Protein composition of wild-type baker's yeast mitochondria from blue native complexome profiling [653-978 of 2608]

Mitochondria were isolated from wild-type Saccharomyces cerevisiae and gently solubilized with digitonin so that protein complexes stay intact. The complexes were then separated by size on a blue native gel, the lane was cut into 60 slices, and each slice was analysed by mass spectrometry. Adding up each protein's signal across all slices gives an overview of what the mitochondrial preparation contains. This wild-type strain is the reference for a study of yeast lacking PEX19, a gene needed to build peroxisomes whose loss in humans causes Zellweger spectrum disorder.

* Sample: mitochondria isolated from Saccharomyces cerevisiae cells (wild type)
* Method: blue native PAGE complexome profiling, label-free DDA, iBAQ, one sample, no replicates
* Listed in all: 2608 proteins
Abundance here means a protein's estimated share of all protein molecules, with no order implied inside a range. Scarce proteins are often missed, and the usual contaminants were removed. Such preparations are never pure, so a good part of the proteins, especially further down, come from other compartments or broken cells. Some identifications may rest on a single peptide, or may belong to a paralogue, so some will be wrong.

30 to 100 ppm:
Acetyl-CoA carboxylase (ACC1): known location: cytoplasm and endoplasmic reticulum; Acyl carrier protein, mitochondrial (ACP1): known location: mitochondrion; Adenylosuccinate synthetase (ADE12): known location: cytoplasm; Bifunctional purine biosynthesis protein ADE16 (ADE16): known location: cytoplasm and cytosol; Mitochondrial aspartate-glutamate transporter AGC1 (AGC1): known location: mitochondrion; ADP-ribosylation factor GTPase-activating protein effector protein 2 (AGE2): known location: cytoplasm and Golgi; Probable proline--tRNA ligase, mitochondrial (AIM10): known location: mitochondrion; Altered inheritance of mitochondria protein 19, mitochondrial (AIM19): known location: mitochondrion; Altered inheritance of mitochondria protein 23, mitochondrial (AIM23): known location: mitochondrion; Altered inheritance rate of mitochondria protein 25 (AIM25): known location: mitochondrion; Altered inheritance of mitochondria protein 32 (AIM32); Altered inheritance of mitochondria protein 39, mitochondrial (AIM39): known location: mitochondrion; Alanine--tRNA ligase, mitochondrial (ALA1): known location: cytoplasm and mitochondrion; Alpha-1,2-mannosyltransferase ALG9 (ALG9): known location: endoplasmic reticulum; Probable amidase (AMD2); Peroxisomal adenine nucleotide transporter 1 (ANT1): known location: peroxisome; Protein APA1 (APA1): known location: cytoplasm and nucleus; Vacuolar aminopeptidase 1 (APE1): known location: vacuole; Aminopeptidase Y (APE3): known location: vacuole; Aspartyl aminopeptidase 4 (APE4): known location: cytoplasm and vacuole; Adenine phosphoribosyltransferase 1 (APT1): known location: cytoplasm and nucleus; tRNA-aminoacylation cofactor ARC1 (ARC1): known location: cytoplasm.
Actin-related protein 2/3 complex subunit 5 (ARC15): known location: cytoplasm and cytoskeleton; Actin-related protein 2/3 complex subunit 4 (ARC19): known location: cytoplasm and cytoskeleton; Actin-related protein 2/3 complex subunit 2 (ARC35): known location: cytoplasm and cytoskeleton; Actin-related protein 2/3 complex subunit 1 (ARC40): known location: cytoplasm and cytoskeleton; Probable NADPH:adrenodoxin oxidoreductase, mitochondrial (ARH1): known location: mitochondrion; Chorismate synthase ARO2 (ARO2); Phospho-2-dehydro-3-deoxyheptonate aldolase, phenylalanine-inhibited (ARO3); Chorismate mutase (ARO7): known location: cytoplasm; Aromatic/aminoadipate aminotransferase 1 (ARO8): known location: cytoplasm; Actin-related protein 3 (ARP3): known location: cytoplasm and cytoskeleton; Protein AST1 (AST1): known location: cell membrane and membrane raft; Autophagy-related protein 33 (ATG33): known location: mitochondrion; Mitofissin (ATG44): known location: mitochondrion and vacuole; Dethiobiotin synthetase (BIO4); Protein BMH2 (BMH2): known location: cytoplasm and nucleus; 3-hydroxyanthranilate 3,4-dioxygenase (BNA1): known location: cytoplasm and nucleus; Probable kynurenine--oxoglutarate transaminase BNA3 (BNA3): known location: cytoplasm and mitochondrion; Dephospho-CoA kinase CAB5 (CAB5): known location: endoplasmic reticulum and mitochondrion; Elongation factor 1-gamma 1 (CAM1): known location: cytoplasm and nucleus; Ornithine aminotransferase (CAR2): known location: cytoplasm; Protein CCC1 (CCC1): known location: Golgi and vacuole; Eukaryotic translation initiation factor 4E (CDC33): known location: cytoplasm and nucleus.
Leucine--tRNA ligase, cytoplasmic (CDC60): known location: cytoplasm; Catabolic L-serine/threonine dehydratase (CHA1): known location: mitochondrion; Clathrin heavy chain (CHC1): known location: cytoplasmic vesicle membrane and membrane; Phosphatidylethanolamine N-methyltransferase (CHO2): known location: endoplasmic reticulum; Clustered mitochondria protein 1 (CLU1): known location: cytoplasm; COX assembly mitochondrial protein (CMC1): known location: mitochondrion; MIOREX complex component 2 (COQ11): known location: mitochondrion; 4-hydroxybenzoate polyprenyltransferase, mitochondrial (COQ2): known location: mitochondrion; Atypical kinase COQ8, mitochondrial (COQ8): known location: mitochondrion; Cytochrome c oxidase assembly protein COX11, mitochondrial (COX11): known location: mitochondrion; Cytochrome c oxidase assembly protein COX16, mitochondrial (COX16): known location: mitochondrion; Carbamoyl phosphate synthase arginine-specific large chain (CPA2): known location: cytoplasm; Peptidyl-prolyl cis-trans isomerase CPR6 (CPR6): known location: cytoplasm; Cholinephosphotransferase 1 (CPT1): known location: microsome membrane and endoplasmic reticulum; Phosphatidylinositol transfer protein CSR1 (CSR1): known location: cytoplasm and microsome; Peroxisomal catalase A (CTA1): known location: peroxisome; Protein CWH43 (CWH43): known location: cell membrane and endoplasmic reticulum; Cystathionine gamma-lyase (CYS3): known location: cytoplasm; Asparagine--tRNA ligase, cytoplasmic (DED81): known location: cytoplasm and cytosol; Serine--tRNA ligase, mitochondrial (DIA4): known location: mitochondrion; Mitochondrial dicarboxylate transporter (DIC1): known location: mitochondrion; Vacuolar protein-sorting-associated protein 46 (DID2): known location: endosome membrane and endomembrane system.
DOA4-independent degradation protein 4 (DID4): known location: cytoplasm and endosome membrane; Sphingosine-1-phosphate lyase (DPL1): known location: endoplasmic reticulum; Cys-Gly metallodipeptidase DUG1 (DUG1): known location: cytoplasm and mitochondrion; Cell wall protein ECM33 (ECM33): known location: cell membrane and secreted; Small ribosomal subunit protein mS47 (EHD3): known location: mitochondrion; ER membrane protein complex subunit 2 (EMC2): known location: endoplasmic reticulum; ER membrane protein complex subunit 4 (EMC4): known location: endoplasmic reticulum; Epsin-3 (ENT3): known location: cytoplasm and Golgi; Squalene epoxidase ERG1 (ERG1): known location: microsome membrane and endoplasmic reticulum; Delta(14)-sterol reductase ERG24 (ERG24): known location: membrane; Ergosterol biosynthetic protein 28 (ERG28): known location: endoplasmic reticulum; Delta(7)-sterol 5(6)-desaturase ERG3 (ERG3): known location: endoplasmic reticulum; C-22 sterol desaturase ERG5 (ERG5): known location: endoplasmic reticulum; Mitochondrial FAD-linked sulfhydryl oxidase ERV1 (ERV1): known location: mitochondrion; ER-derived vesicles protein ERV29 (ERV29): known location: endoplasmic reticulum; Fatty acid synthase subunit beta (FAS1); Fatty acid synthase subunit alpha (FAS2); Fructose-1,6-bisphosphatase (FBP1); Iron transport multicopper oxidase FET5 (FET5): known location: cell membrane; 1,3-beta-glucan synthase component FKS1 (FKS1): known location: mitochondrion and cell membrane; N-acyl-phosphatidylethanolamine-hydrolyzing phospholipase D, mitochondrial (FMP30): known location: mitochondrion; Protein FMP32, mitochondrial (FMP32): known location: mitochondrion and membrane.
Mitochondrial membrane protein FMP33 (FMP33): known location: mitochondrion; Oxaloacetate tautomerase FMP41, mitochondrial (FMP41): known location: mitochondrion; Peptidyl-prolyl cis-trans isomerase FPR2 (FPR2): known location: endoplasmic reticulum; Fumarate reductase 1 (FRD1): known location: cytoplasm; Phenylalanine--tRNA ligase beta subunit (FRS1): known location: cytoplasm; Phenylalanine--tRNA ligase alpha subunit (FRS2): known location: cytoplasm; Protein FUN14 (FUN14): known location: membrane; Small ribosomal subunit protein mS41 (FYV4): known location: mitochondrion; Glutamate decarboxylase (GAD1); Glycine dehydrogenase (decarboxylating), mitochondrial (GCV2): known location: mitochondrion; Glycerol 2-dehydrogenase (NADP(+)) (GCY1): known location: cytoplasm; Phosphatidylglycerophosphatase GEP4, mitochondrial (GEP4): known location: mitochondrion; ATPase GET3 (GET3): known location: cytoplasm and endoplasmic reticulum; Serine/threonine-protein phosphatase PP1-2 (GLC7): known location: cytoplasm and nucleus; ADP-ribosylation factor GTPase-activating protein GLO3 (GLO3): known location: Golgi; Glyoxylate reductase 1 (GOR1): known location: cytoplasm and nucleus; Heterotrimeric G protein gamma subunit GPG1 (GPG1): known location: cytoplasm; GPI transamidase component GPI16 (GPI16): known location: endoplasmic reticulum; GPI transamidase component GPI17 (GPI17): known location: endoplasmic reticulum; Glutamate--tRNA ligase, cytoplasmic (GUS1): known location: cytoplasm and mitochondrion; Glycerol kinase (GUT1); Putative nitroreductase HBN1 (HBN1): known location: cytoplasm and nucleus.
Protoporphyrinogen oxidase (HEM14): known location: mitochondrion; Histone H1 (HHO1): known location: nucleus and chromosome; 3-hydroxy-3-methylglutaryl-coenzyme A reductase 1 (HMG1): known location: endoplasmic reticulum and nucleus; Bis(5'-adenosyl)-triphosphatase (HNT2): known location: cytoplasm and nucleus; ATP-dependent molecular chaperone HSP82 (HSP82): known location: cytoplasm; Iron-sulfur cluster assembly factor IBA57, mitochondrial (IBA57): known location: mitochondrion; Intermediate cleaving peptidase 55 (ICP55): known location: nucleus and mitochondrion; Isopentenyl-diphosphate delta-isomerase (IDI1): known location: cytoplasm; Inclusion body clearance protein IML2 (IML2): known location: cytoplasm and nucleus; Probable alcohol acetyltransferase (IMO32): known location: mitochondrion; Iron-sulfur assembly protein 2 (ISA2): known location: mitochondrion; Increased sodium tolerance protein 2 (IST2): known location: cell membrane; J-type co-chaperone JAC1, mitochondrial (JAC1): known location: mitochondrion; Carboxylic acid transporter protein homolog (JEN1): known location: membrane; Lysine--tRNA ligase, cytoplasmic (KRS1): known location: cytoplasm; Lipid droplet hydrolase 1 (LDH1): known location: lipid droplet; Ceramide synthase subunit LIP1 (LIP1): known location: endoplasmic reticulum; Lipoyl synthase, mitochondrial (LIP5): known location: mitochondrion; Saccharopine dehydrogenase [NAD(+), L-lysine-forming] (LYS1): known location: peroxisome; Homocitrate synthase, mitochondrial (LYS21): known location: mitochondrion; Homoaconitase, mitochondrial (LYS4): known location: mitochondrion; GPI ethanolamine phosphate transferase 1 (MCD4): known location: endoplasmic reticulum and Golgi.
DNA replication licensing factor MCM3 (MCM3): known location: nucleus; ABC1 family protein MCP2 (MCP2): known location: mitochondrion; Malonyl CoA-acyl carrier protein transacylase, mitochondrial (MCT1): known location: mitochondrion; Malate dehydrogenase, cytoplasmic (MDH2): known location: cytoplasm; ATP-dependent permease MDL1, mitochondrial (MDL1): known location: mitochondrion; Dynamin-like GTPase MGM1, mitochondrial (MGM1): known location: mitochondrion; Protein MGR2 (MGR2): known location: membrane; Mitochondrial import protein 2 (MIM2): known location: mitochondrion; Mitochondrial intermembrane space cysteine motif-containing protein MIX23 (MIX23): known location: mitochondrion; Mitochondrial metal transporter 2 (MMT2): known location: mitochondrion; Probable alpha-1,6-mannosyltransferase MNN11 (MNN11): known location: Golgi; Mannan polymerase complexes subunit MNN9 (MNN9): known location: endoplasmic reticulum and Golgi; rRNA methyltransferase 1, mitochondrial (MRM1): known location: mitochondrion; Small ribosomal subunit protein mS37 (MRP10): known location: mitochondrion; Small ribosomal subunit protein bS6m (MRP17): known location: mitochondrion; Large ribosomal subunit protein uL15m (MRPL10): known location: mitochondrion; Large ribosomal subunit protein uL16m (MRPL16): known location: mitochondrion; Large ribosomal subunit protein mL58 (MRPL20): known location: mitochondrion; Large ribosomal subunit protein mL41 (MRPL27): known location: mitochondrion; Large ribosomal subunit protein uL3m (MRPL9): known location: mitochondrion; MIOREX complex component 10 (MRX10): known location: mitochondrion; MIOREX complex component 3 (MRX3): known location: mitochondrion.
MIOREX complex component 9 (MRX9): known location: mitochondrion; Putative aldehyde dehydrogenase-like protein YHR039C (MSC7): known location: endoplasmic reticulum; Aspartate--tRNA ligase, mitochondrial (MSD1): known location: mitochondrion; Phenylalanine--tRNA ligase, mitochondrial (MSF1): known location: mitochondrion; Outer mitochondrial transmembrane helix translocase (MSP1): known location: mitochondrion and peroxisome; Protein MSS2, mitochondrial (MSS2): known location: mitochondrion; Threonine--tRNA ligase, mitochondrial (MST1): known location: mitochondrion; Tryptophan--tRNA ligase, mitochondrial (MSW1): known location: mitochondrion; Tyrosine--tRNA ligase, mitochondrial (MSY1): known location: mitochondrion; Mitochondrial translation factor 2 (MTF2): known location: mitochondrion; Diphosphomevalonate decarboxylase (MVD1); Nucleosome assembly protein (NAP1): known location: cytoplasm and nucleus; Non-classical export protein 1 (NCE101): known location: membrane; External NADH-ubiquinone oxidoreductase 2, mitochondrial (NDE2): known location: mitochondrion; Non-histone chromosomal protein 6A (NHP6A): known location: nucleus and chromosome; ATP-dependent (S)-NAD(P)H-hydrate dehydratase (NNR2): known location: cytoplasm; Mitochondrial 2-oxodicarboxylate carrier 2 (ODC2): known location: mitochondrion; ATP synthase subunit 9, mitochondrial (OLI1): known location: mitochondrion; Mitochondrial ornithine transporter 1 (ORT1): known location: mitochondrion; Oxysterol-binding protein homolog 6 (OSH6): known location: cytoplasm and cell membrane; Dolichyl-diphosphooligosaccharide--protein glycosyltransferase subunit OST2 (OST2): known location: endoplasmic reticulum; Dolichyl-diphosphooligosaccharide--protein glycosyltransferase subunit OST5 (OST5): known location: endoplasmic reticulum.
NADPH dehydrogenase 2 (OYE2): known location: cytoplasm and nucleus; Polyadenylate-binding protein, cytoplasmic and nuclear (PAB1): known location: cytoplasm and nucleus; Oxalate--CoA ligase (PCS60): known location: peroxisome; Pyridoxamine 5'-phosphate oxidase (PDX3): known location: mitochondrion; Protein PET130 (PET130): known location: mitochondrion; Peroxisomal membrane protein PEX13 (PEX13): known location: peroxisome; Vacuolar membrane protease (PFF1): known location: vacuole; ATP-dependent 6-phosphofructokinase subunit alpha (PFK1): known location: cytoplasm and mitochondrion; ATP-dependent 6-phosphofructokinase subunit beta (PFK2): known location: cytoplasm and mitochondrion; Repressible alkaline phosphatase (PHO8): known location: vacuole and cytoplasm; Very-long-chain (3R)-3-hydroxyacyl-CoA dehydratase PHS1 (PHS1): known location: endoplasmic reticulum and vacuole; Calcium-transporting ATPase 2 (PMC1): known location: vacuole; Mannose-6-phosphate isomerase (PMI40): known location: cytoplasm; Pentamidine resistance factor, mitochondrial (PNT1): known location: mitochondrion; Proliferating cell nuclear antigen (POL30): known location: nucleus; Pore membrane protein of 33 kDa (POM33): known location: endoplasmic reticulum and nucleus; Carboxypeptidase Y (PRC1): known location: vacuole; Proteasome subunit beta type-4 (PRE1): known location: cytoplasm and nucleus; Probable proteasome subunit alpha type-7 (PRE10): known location: cytoplasm and nucleus; Proteasome subunit alpha type-6 (PRE5): known location: cytoplasm and nucleus; Proteasome subunit alpha type-4 (PRE6): known location: cytoplasm and nucleus; Proteasome subunit alpha type-2 (PRE8): known location: cytoplasm and nucleus.
Proteasome subunit alpha type-3 (PRE9): known location: cytoplasm and nucleus; Gamma-glutamyl phosphate reductase (PRO2); Pyrroline-5-carboxylate reductase (PRO3); [Pyruvate dehydrogenase [acetyl-transferring]]-phosphatase 1, mitochondrial (PTC5): known location: mitochondrion; Protein phosphatase 2C homolog 7, mitochondrial (PTC7): known location: mitochondrion; Nuclear and cytoplasmic polyadenylated RNA-binding protein PUB1 (PUB1): known location: cytoplasm and nucleus; Proteasome subunit alpha type-5 (PUP2): known location: cytoplasm and nucleus; Proteasome subunit beta type-3 (PUP3): known location: cytoplasm and nucleus; Pyruvate carboxylase 1 (PYC1): known location: cytoplasm; tRNA N6-adenosine threonylcarbamoyltransferase, mitochondrial (QRI7): known location: mitochondrion; Protein RFS1 (RFS1): known location: cytoplasm and membrane raft; GTP-binding protein RHO3 (RHO3): known location: cell membrane; Riboflavin synthase (RIB5); Mitochondrial pyrimidine nucleotide transporter RIM2 (RIM2): known location: mitochondrion; Large ribosomal subunit protein uL2m (RML2): known location: mitochondrion; Ribonucleoside-diphosphate reductase small chain 1 (RNR2): known location: nucleus; Ribonucleoside-diphosphate reductase small chain 2 (RNR4): known location: nucleus; Large ribosomal subunit protein uL24A (RPL26A): known location: cytoplasm; Large ribosomal subunit protein eL6A (RPL6A): known location: cytoplasm; Small ribosomal subunit protein eS21A (RPS21A): known location: cytoplasm; Small ribosomal subunit protein eS30B (RPS30B): known location: cytoplasm; Required for respiratory growth protein 9, mitochondrial (RRG9): known location: mitochondrion.
Small ribosomal subunit protein bS18m (RSM18): known location: mitochondrion; Large ribosomal subunit protein bL36m (RTC6): known location: mitochondrion; Reduced viability upon starvation protein 167 (RVS167): known location: cytoplasm and cytoskeleton; Protein transport protein SBH2 (SBH2): known location: endoplasmic reticulum; Single-stranded nucleic acid-binding protein (SBP1): known location: cytoplasm and nucleus; Proteasome subunit alpha type-1 (SCL1): known location: cytoplasm and nucleus; Translocation protein SEC62 (SEC62): known location: endoplasmic reticulum; Translocation protein SEC66 (SEC66): known location: endoplasmic reticulum; Translocation protein SEC72 (SEC72): known location: cytoplasm; Phosphoserine aminotransferase (SER1); Protein SEY1 (SEY1): known location: endoplasmic reticulum; Phosphatidylinositol transfer protein SFH5 (SFH5): known location: cytoplasm and endoplasmic reticulum; Cytochrome oxidase assembly protein SHY1 (SHY1): known location: mitochondrion; Protein SIS1 (SIS1): known location: cytoplasm and nucleus; 1-acyl-sn-glycerol-3-phosphate acyltransferase (SLC1): known location: lipid droplet; Sigma-like sequence protein 1, mitochondrial (SLS1): known location: mitochondrion; Ubiquitin-like protein SMT3 (SMT3); Protein SNA2 (SNA2): known location: membrane and lipid droplet; Vacuolar-sorting protein SNF7 (SNF7): known location: cytoplasm and endosome membrane; 13 kDa ribonucleoprotein-associated protein (SNU13): known location: nucleus and nucleolus; Superoxide dismutase [Cu-Zn] (SOD1): known location: cytoplasm and mitochondrion; Spermidine synthase SPE3 (SPE3).
Ribosome-associated molecular chaperone SSB1 (SSB1): known location: cytoplasm; Protein SSO2 (SSO2): known location: membrane; Protein SSP120 (SSP120); Iron-sulfur cluster biogenesis chaperone, mitochondrial (SSQ1): known location: mitochondrion; Heat shock protein STI1 (STI1): known location: cytoplasm; Suppressor protein STM1 (STM1): known location: cytoplasm and nucleus; Dolichyl-diphosphooligosaccharide--protein glycosyltransferase subunit STT3 (STT3): known location: endoplasmic reticulum; ATP-dependent RNA helicase SUB2 (SUB2): known location: nucleus; Eukaryotic peptide chain release factor subunit 1 (SUP45): known location: cytoplasm; Phosphatidate cytidylyltransferase, mitochondrial (TAM41): known location: mitochondrion; tRNA threonylcarbamoyladenosine dehydratase 1 (TCD1): known location: mitochondrion; tRNA threonylcarbamoyladenosine dehydratase 2 (TCD2): known location: mitochondrion; Mitochondrial chaperone TCM62 (TCM62): known location: mitochondrion; Protein TED1 (TED1): known location: endoplasmic reticulum; Elongation factor 1-gamma 2 (TEF4): known location: cytoplasm; Peroxisomal acyl-coenzyme A thioester hydrolase 1 (TES1): known location: peroxisome; Carboxypeptidase Y inhibitor (TFS1): known location: cytoplasm; Homoserine kinase (THR1); Threonine synthase (THR4); Threonine--tRNA ligase, cytoplasmic (THS1): known location: cytoplasm; Eukaryotic translation initiation factor 1A (TIF11); Eukaryotic translation initiation factor 6 (TIF6): known location: cytoplasm and nucleus.
Mitochondrial import inner membrane translocase subunit TIM12 (TIM12): known location: mitochondrion; Mitochondrial import inner membrane translocase subunit TIM13 (TIM13): known location: mitochondrion; Mitochondrial import inner membrane translocase subunit TIM8 (TIM8): known location: mitochondrion; Mitochondrial import inner membrane translocase subunit TIM9 (TIM9): known location: mitochondrion; Translation machinery-associated protein 7 (TMA7): known location: cytoplasm and nucleus; Alpha,alpha-trehalose-phosphate synthase [UDP-forming] 56 kDa subunit (TPS1): known location: cytoplasm; Thioredoxin reductase 2, mitochondrial (TRR2): known location: mitochondrion; Serine palmitoyltransferase-regulating protein TSC3 (TSC3): known location: endoplasmic reticulum; Tubulin beta chain (TUB2): known location: cytoplasm and cytoskeleton; Thiosulfate sulfurtransferase TUM1 (TUM1): known location: mitochondrion and cytoplasm; Ubiquitin-activating enzyme E1 1 (UBA1): known location: cytoplasm and nucleus; Ubiquitin-conjugating enzyme E2 4 (UBC4); Mitochondrial fusion and transport protein UGO1 (UGO1): known location: mitochondrion; UTP--glucose-1-phosphate uridylyltransferase (UGP1); Probable secreted beta-glucosidase UTH1 (UTH1): known location: mitochondrion and secreted; Valine--tRNA ligase, mitochondrial (VAS1): known location: cytoplasm and mitochondrion; V-type proton ATPase subunit G (VMA10): known location: vacuole; V-type proton ATPase subunit c' (VMA11): known location: vacuole; V-type proton ATPase subunit H (VMA13): known location: vacuole; Vacuolar ATPase assembly protein VMA22 (VMA22); Vacuolar ATPase assembly integral membrane protein VPH2 (VPH2): known location: endoplasmic reticulum; Vacuolar protein sorting-associated protein 21 (VPS21): known location: endosome membrane and mitochondrion.
Vacuolar protein sorting-associated protein 30 (VPS30): known location: endosome membrane and vacuole; Vacuolar transporter chaperone complex subunit 4 (VTC4): known location: vacuole and cytoplasm; Adrenodoxin homolog, mitochondrial (YAH1): known location: mitochondrion; UPF0768 protein YBL029C-A (YBL029C-A): known location: cell membrane; Uncharacterized glycosyl hydrolase YBR056W (YBR056W): known location: mitochondrion; Uncharacterized protein YBR085C-A (YBR085C-A): known location: cytoplasm and nucleus; Uncharacterized transporter YBR287W (YBR287W): known location: membrane; Metal resistance protein YCF1 (YCF1): known location: vacuole; Flavoprotein-like protein YCP4 (YCP4): known location: cytoplasm and membrane raft; Alkaline ceramidase YDC1 (YDC1): known location: endoplasmic reticulum; Mitochondrial protein import protein MAS5 (YDJ1): known location: cytoplasm and perinuclear region; Uncharacterized protein YDL157C, mitochondrial (YDL157C): known location: mitochondrion; Uncharacterized ABC transporter ATP-binding protein YDR061W (YDR061W): known location: mitochondrion; Large ribosomal subunit protein bL34m (YDR115W): known location: mitochondrion; Arginine--tRNA ligase, cytoplasmic (YDR341C): known location: cytoplasm and cytosol; Elongation factor 3A (YEF3): known location: cytoplasm and cytosol; Endoplasmic reticulum transmembrane protein 3 (YET3): known location: endoplasmic reticulum; Frataxin homolog, mitochondrial (YFH1): known location: mitochondrion; Uncharacterized protein YGL041W-A, mitochondrial (YGL041W-A): known location: mitochondrion; Probable transcriptional regulatory protein HAH1 (YGR021W): known location: mitochondrion; Uncharacterized protein YGR266W (YGR266W); PUP1 protein homolog (YIL077C): known location: mitochondrion.
Prenylated Rab acceptor 1 (YIP3): known location: Golgi and peroxisome; Mitochondrial hydrolase YKR070W (YKR070W): known location: mitochondrion; Synaptobrevin homolog YKT6 (YKT6): known location: cell membrane; Uncharacterized protein YLR283W, mitochondrial (YLR283W): known location: mitochondrion; Uncharacterized membrane protein YML131W (YML131W): known location: membrane; UPF0659 protein YMR090W (YMR090W): known location: cytoplasm; NADP-dependent 3-hydroxy acid dehydrogenase (YMR226C): known location: cytoplasm and nucleus; Uncharacterized protein YMR295C (YMR295C); Uncharacterized hydrolase YOR131C (YOR131C): known location: cytoplasm and nucleus; Protein transport protein YOS1 (YOS1): known location: endoplasmic reticulum and Golgi; Protein PBDC1 homolog (YPL225W): known location: cytoplasm; Vacuolar lysine transporter YPQ1 (YPQ1): known location: vacuole; Uncharacterized mitochondrial carrier YPR011C (YPR011C): known location: mitochondrion; Putative pyridoxal reductase (YPR127W): known location: cytoplasm and nucleus; GTP-binding protein YPT31/YPT8 (YPT31): known location: Golgi; Ran-specific GTPase-activating protein 1 (YRB1): known location: cytoplasm and nucleus; Mitochondrial protein import protein ZIM17 (ZIM17): known location: mitochondrion; Glucose-6-phosphate 1-dehydrogenase (ZWF1).